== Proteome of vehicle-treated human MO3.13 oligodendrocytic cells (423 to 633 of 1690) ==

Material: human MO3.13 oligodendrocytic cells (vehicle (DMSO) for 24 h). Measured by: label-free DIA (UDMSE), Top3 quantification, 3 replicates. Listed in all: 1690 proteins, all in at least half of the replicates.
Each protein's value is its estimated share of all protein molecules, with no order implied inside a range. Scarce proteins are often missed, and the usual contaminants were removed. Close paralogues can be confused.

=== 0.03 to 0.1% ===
ABCE1 ATP-binding cassette sub-family E member 1 [P61221]
ACADVL Very long-chain specific acyl-CoA dehydrogenase, mitochondrial [P49748]
ACAT2 Acetyl-CoA acetyltransferase, cytosolic [Q9BWD1]
ACO2 Aconitate hydratase, mitochondrial [Q99798]
ADRM1 Proteasomal ubiquitin receptor ADRM1 [Q16186]
ADSS2 Adenylosuccinate synthetase isozyme 2 [P30520]
AKR1B1/AKR1B15 Aldo-keto reductase family 1 member B1 [P15121]
ALDH1A1 Aldehyde dehydrogenase 1A1 [P00352]
ANXA11 Annexin A11 [P50995]
AP2A1 AP-2 complex subunit alpha-1 [O95782]
AP2A2 AP-2 complex subunit alpha-2 [O94973]
ATAD3A/ATAD3C ATPase family AAA domain-containing protein 3A [Q9NVI7]
ATP1A1 Sodium/potassium-transporting ATPase subunit alpha-1 [P05023]
ATP2A1 Sarcoplasmic/endoplasmic reticulum calcium ATPase 1 [O14983]
ATP2B2 Plasma membrane calcium-transporting ATPase 2 [Q01814]
ATP2B3 Plasma membrane calcium-transporting ATPase 3 [Q16720]
ATP5F1C ATP synthase F(1) complex subunit gamma, mitochondrial [P36542]
ATP5PD ATP synthase peripheral stalk subunit d, mitochondrial [O75947]
BAX Apoptosis regulator BAX [Q07812]
BSG Basigin [P35613]
BUB3 Mitotic checkpoint protein BUB3 [O43684]
CACYBP Calcyclin-binding protein [Q9HB71]
CALU Calumenin [O43852]
CAMK2D Calcium/calmodulin-dependent protein kinase type II subunit delta [Q13557]
CAMK2G/CAMK2B Calcium/calmodulin-dependent protein kinase type II subunit gamma [Q13555]
CBX3 Chromobox protein homolog 3 [Q13185]
CD276 CD276 antigen [Q5ZPR3]
CELF2 CUGBP Elav-like family member 2 [O95319]
CKAP5 Cytoskeleton-associated protein 5 [Q14008]
CLASP2 CLIP-associating protein 2 [O75122]
CLEC11A C-type lectin domain family 11 member A [Q9Y240]
CNN3 Calponin-3 [Q15417]
COL14A1 Collagen alpha-1(XIV) chain [Q05707]
COLGALT2 Procollagen galactosyltransferase 2 [Q8IYK4]
COPB1 Coatomer subunit beta [P53618]
CORO1B Coronin-1B [Q9BR76]
CRNKL1 Crooked neck-like protein 1 [Q9BZJ0]
CTNNB1 Catenin beta-1 [P35222]
DCTN1 Dynactin subunit 1 [Q14203]
DNAJA1/ASB7 DnaJ homolog subfamily A member 1 [P31689]
DNAJA2 DnaJ homolog subfamily A member 2 [O60884]
DNM2/DNM1 Dynamin-2 [P50570]
DYNC1I2 Cytoplasmic dynein 1 intermediate chain 2 [Q13409]
DYSF Dysferlin [O75923]
ECHS1 Enoyl-CoA hydratase, mitochondrial [P30084]
EIF3D Eukaryotic translation initiation factor 3 subunit D [O15371]
EIF3L Eukaryotic translation initiation factor 3 subunit L [Q9Y262]
EIF4A3 Eukaryotic initiation factor 4A-III [P38919]
EIF5 Eukaryotic translation initiation factor 5 [P55010]
EPB41L3 Band 4.1-like protein 3 [Q9Y2J2]
ERGIC1 Endoplasmic reticulum-Golgi intermediate compartment protein 1 [Q969X5]
ERLIN2 Erlin-2 [O94905]
ESYT1 Extended synaptotagmin-1 [Q9BSJ8]
EWSR1 RNA-binding protein EWS [Q01844]
FBL/FBLL1 rRNA 2'-O-methyltransferase fibrillarin [P22087]
FDPS Farnesyl pyrophosphate synthase [P14324]
FKBP10 Peptidyl-prolyl cis-trans isomerase FKBP10 [Q96AY3]
FKBP4 Peptidyl-prolyl cis-trans isomerase FKBP4 [Q02790]
FSTL1 Follistatin-related protein 1 [Q12841]
FUBP1 Far upstream element-binding protein 1 [Q96AE4]
FUBP3 Far upstream element-binding protein 3 [Q96I24]
FUS RNA-binding protein FUS [P35637]
GALK1 Galactokinase [P51570]
GCDH Glutaryl-CoA dehydrogenase, mitochondrial [Q92947]
GCN1 Stalled ribosome sensor GCN1 [Q92616]
GDI2 Rab GDP dissociation inhibitor beta [P50395]
GFPT1 Glutamine--fructose-6-phosphate aminotransferase [isomerizing] 1 [Q06210]
GLG1 Golgi apparatus protein 1 [Q92896]
GNA13 Guanine nucleotide-binding protein subunit alpha-13 [Q14344]
GOLGA3 Golgin subfamily A member 3 [Q08378]
GPD2 Glycerol-3-phosphate dehydrogenase, mitochondrial [P43304]
GRIPAP1 GRIP1-associated protein 1 [Q4V328]
GSS Glutathione synthetase [P48637]
HADHA Trifunctional enzyme subunit alpha, mitochondrial [P40939]
HDLBP Vigilin [Q00341]
HK1 Hexokinase-1 [P19367]
HNRNPA0 Heterogeneous nuclear ribonucleoprotein A0 [Q13151]
HNRNPAB Heterogeneous nuclear ribonucleoprotein A/B [Q99729]
HNRNPDL Heterogeneous nuclear ribonucleoprotein D-like [O14979]
HSD17B4 Peroxisomal multifunctional enzyme type 2 [P51659]
HSP90AA5P Putative heat shock protein HSP 90-alpha A5 [Q58FG0]
HSP90B2P Putative endoplasmin-like protein [Q58FF3]
HSPA4L Heat shock 70 kDa protein 4L [O95757]
IARS1 Isoleucine--tRNA ligase, cytoplasmic [P41252]
IDH1 Isocitrate dehydrogenase [NADP] cytoplasmic [O75874]
IDH2 Isocitrate dehydrogenase [NADP], mitochondrial [P48735]
IPO5 Importin-5 [O00410]
IQGAP1 Ras GTPase-activating-like protein IQGAP1 [P46940]
ITGB1 Integrin beta-1 [P05556]
JSRP1 Junctional sarcoplasmic reticulum protein 1 [Q96MG2]
KCTD12 BTB/POZ domain-containing protein KCTD12 [Q96CX2]
KPNA2 Importin subunit alpha-1 [P52292]
KTN1 Kinectin [Q86UP2]
LAMC1 Laminin subunit gamma-1 [P11047]
LASP1 LIM and SH3 domain protein 1 [Q14847]
LONP1 Lon protease homolog, mitochondrial [P36776]
LRPPRC Leucine-rich PPR motif-containing protein, mitochondrial [P42704]
LRRK2 Leucine-rich repeat serine/threonine-protein kinase 2 [Q5S007]
LUC7L Putative RNA-binding protein Luc7-like 1 [Q9NQ29]
LUC7L2 Putative RNA-binding protein Luc7-like 2 [Q9Y383]
MAP2K1 Dual specificity mitogen-activated protein kinase kinase 1 [Q02750]
MAT2A S-adenosylmethionine synthase isoform type-2 [P31153]
MTDH Protein LYRIC [Q86UE4]
MYH6/MYH7 Myosin-6 [P13533]
NCAM1 Neural cell adhesion molecule 1 [P13591]
NOLC1 Nucleolar and coiled-body phosphoprotein 1 [Q14978]
NOP2 28S rRNA (cytosine(4447)-C(5))-methyltransferase [P46087]
NSDHL Sterol-4-alpha-carboxylate 3-dehydrogenase, decarboxylating [Q15738]
NSUN2 RNA cytosine C(5)-methyltransferase NSUN2 [Q08J23]
NUFIP2 FMR1-interacting protein NUFIP2 [Q7Z417]
NUMA1/UBE2L5/APOA4/… Nuclear mitotic apparatus protein 1 [Q14980]
NUP98 Nuclear pore complex protein Nup98-Nup96 [P52948]
OTUD6B Deubiquitinase OTUD6B [Q8N6M0]
P4HA2 Prolyl 4-hydroxylase subunit alpha-2 [O15460]
PABPN1/PABPN1L Polyadenylate-binding protein 2 [Q86U42]
PAK2 Serine/threonine-protein kinase PAK 2 [Q13177]
PALS2 Protein PALS2 [Q9NZW5]
PARK7 Parkinson disease protein 7 [Q99497]
PBXIP1 Pre-B-cell leukemia transcription factor-interacting protein 1 [Q96AQ6]
PCNA Proliferating cell nuclear antigen [P12004]
PDS5B Sister chromatid cohesion protein PDS5 homolog B [Q9NTI5]
PFAS Phosphoribosylformylglycinamidine synthase [O15067]
PGLS 6-phosphogluconolactonase [O95336]
PGM1 Phosphoglucomutase-1 [P36871]
POGZ Pogo transposable element with ZNF domain [Q7Z3K3]
PPP5C Serine/threonine-protein phosphatase 5 [P53041]
PRDX5 Peroxiredoxin-5, mitochondrial [P30044]
PRPF19 Pre-mRNA-processing factor 19 [Q9UMS4]
PRPF6 Pre-mRNA-processing factor 6 [O94906]
PRPF8 Pre-mRNA-processing-splicing factor 8 [Q6P2Q9]
PSMA1 Proteasome subunit alpha type-1 [P25786]
PSMA5 Proteasome subunit alpha type-5 [P28066]
PSMA6 Proteasome subunit alpha type-6 [P60900]
PSMD1 26S proteasome non-ATPase regulatory subunit 1 [Q99460]
PSMD3 26S proteasome non-ATPase regulatory subunit 3 [O43242]
PSMD4 26S proteasome non-ATPase regulatory subunit 4 [P55036]
PTPN1 Tyrosine-protein phosphatase non-receptor type 1 [P18031]
PYGL Glycogen phosphorylase, liver form [P06737]
QARS1 Glutamine--tRNA ligase [P47897]
QKI KH domain-containing RNA-binding protein QKI [Q96PU8]
RAP1BL/RAP1B Ras-related protein Rap-1b-like protein [A6NIZ1]
RBM39 RNA-binding protein 39 [Q14498]
RBM8A RNA-binding protein 8A [Q9Y5S9]
RCC2 Protein RCC2 [Q9P258]
RCN2 Reticulocalbin-2 [Q14257]
RNH1 Ribonuclease inhibitor [P13489]
RPL10/RPL10L Large ribosomal subunit protein uL16 [P27635]
RPL10A Large ribosomal subunit protein uL1 [P62906]
RPL22 Large ribosomal subunit protein eL22 [P35268]
RPL5 Large ribosomal subunit protein uL18 [P46777]
RPL6 Large ribosomal subunit protein eL6 [Q02878]
RPRD1B Regulation of nuclear pre-mRNA domain-containing protein 1B [Q9NQG5]
RPS2 Small ribosomal subunit protein uS5 [P15880]
RPS6 Small ribosomal subunit protein eS6 [P62753]
SCRN1/SCRN3 Secernin-1 [Q12765]
SDCBP Syntenin-1 [O00560]
SEC22B Vesicle-trafficking protein SEC22b [O75396]
SEC24C Protein transport protein Sec24C [P53992]
SEC61A1/SEC61A2 Protein transport protein Sec61 subunit alpha isoform 1 [P61619]
SEPTIN9/F5 Septin-9 [Q9UHD8]
SF3A2 Splicing factor 3A subunit 2 [Q15428]
SF3A3 Splicing factor 3A subunit 3 [Q12874]
SLC25A3 Solute carrier family 25 member 3 [Q00325]
SLFN5 Schlafen family member 5 [Q08AF3]
SMARCA1 SWI/SNF-related matrix-associated actin-dependent regulator of chromatin subfamily A member 1 [P28370]
SMARCA5 SWI/SNF-related matrix-associated actin-dependent regulator of chromatin subfamily A member 5 [O60264]
SMC1A Structural maintenance of chromosomes protein 1A [Q14683]
SMC2 Structural maintenance of chromosomes protein 2 [O95347]
SNRPB/SNRPN Small nuclear ribonucleoprotein-associated proteins B and B' [P14678]
SNRPF Small nuclear ribonucleoprotein F [P62306]
SPTA1 Spectrin alpha chain, erythrocytic 1 [P02549]
SPTB Spectrin beta chain, erythrocytic [P11277]
SRRT Serrate RNA effector molecule homolog [Q9BXP5]
SRSF6 Serine/arginine-rich splicing factor 6 [Q13247]
STT3A Dolichyl-diphosphooligosaccharide--protein glycosyltransferase subunit STT3A [P46977]
STT3B Dolichyl-diphosphooligosaccharide--protein glycosyltransferase subunit STT3B [Q8TCJ2]
SUCLA2 Succinate--CoA ligase [ADP-forming] subunit beta, mitochondrial [Q9P2R7]
TARDBP TAR DNA-binding protein 43 [Q13148]
TARS1 Threonine--tRNA ligase 1, cytoplasmic [P26639]
TES Testin [Q9UGI8]
TEX9 Testis-expressed protein 9 [Q8N6V9]
TM9SF2 Transmembrane 9 superfamily member 2 [Q99805]
TNPO1/TNPO2 Transportin-1 [Q92973]
TPM4 Tropomyosin alpha-4 chain [P67936]
TPR Nucleoprotein TPR [P12270]
TRAP1 Heat shock protein 75 kDa, mitochondrial [Q12931]
TUBA1C/YJEFN3/TUBA4B Tubulin alpha-1C chain [Q9BQE3]
TUBB8B Tubulin beta 8B [A6NNZ2]
UBE2K Ubiquitin-conjugating enzyme E2 K [P61086]
UPF1 Regulator of nonsense transcripts 1 [Q92900]
UQCRC1 Cytochrome b-c1 complex subunit 1, mitochondrial [P31930]
UQCRC2 Cytochrome b-c1 complex subunit 2, mitochondrial [P22695]
USP7 Ubiquitin carboxyl-terminal hydrolase 7 [Q93009]
UTRN Utrophin [P46939]
VARS1 Valine--tRNA ligase [P26640]
VAT1 Synaptic vesicle membrane protein VAT-1 homolog [Q99536]
VDAC3 Non-selective voltage-gated ion channel VDAC3 [Q9Y277]
YWHAQ 14-3-3 protein theta [P27348]

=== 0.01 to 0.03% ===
AK2 Adenylate kinase 2, mitochondrial [P54819]
CSTF3 Cleavage stimulation factor subunit 3 [Q12996]
DNAJB4 DnaJ homolog subfamily B member 4 [Q9UDY4]
GNS N-acetylglucosamine-6-sulfatase [P15586]
LRRC47 Leucine-rich repeat-containing protein 47 [Q8N1G4]
MPG DNA-3-methyladenine glycosylase [P29372]
NAT10 RNA cytidine acetyltransferase [Q9H0A0]
POLK DNA polymerase kappa [Q9UBT6]
PRPH Peripherin [P41219]
SLC25A6 ADP/ATP translocase 3 [P12236]
SMARCA4 SWI/SNF-related matrix-associated actin-dependent regulator of chromatin subfamily A member 4 [P51532]
TMX1 Thioredoxin-related transmembrane protein 1 [Q9H3N1]
TXNDC5 Thioredoxin domain-containing protein 5 [Q8NBS9]